== pdp2, PWWP domain-containing protein2 in Schizosaccharomyces pombe ==

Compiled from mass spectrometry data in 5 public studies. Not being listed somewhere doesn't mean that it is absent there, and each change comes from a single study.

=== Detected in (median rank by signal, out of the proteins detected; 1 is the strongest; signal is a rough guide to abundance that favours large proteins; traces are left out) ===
  cultured cells; no. 1400 of 2400 (3 studies, 1100 to 1800)

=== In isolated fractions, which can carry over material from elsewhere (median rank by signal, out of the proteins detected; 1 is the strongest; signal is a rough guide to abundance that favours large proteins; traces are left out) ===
  cultured cells, culture medium; no. 570 of 2800 (1 study)

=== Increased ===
  phosphate-free medium for 8 h vs before starvation — Schizosaccharomyces pombe whole-cell lysates — 1.4×
  phosphate-free medium for 12 h vs before starvation — Schizosaccharomyces pombe whole-cell lysates — 1.6×
  phosphate-free medium for 24 h vs before starvation — Schizosaccharomyces pombe whole-cell lysates — 1.8×

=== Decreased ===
  thiamine (6 h, slp1 repression) vs 0 h — fission yeast p41-nmt1:slp1 cells grown in EMM — 1.9× (n=4)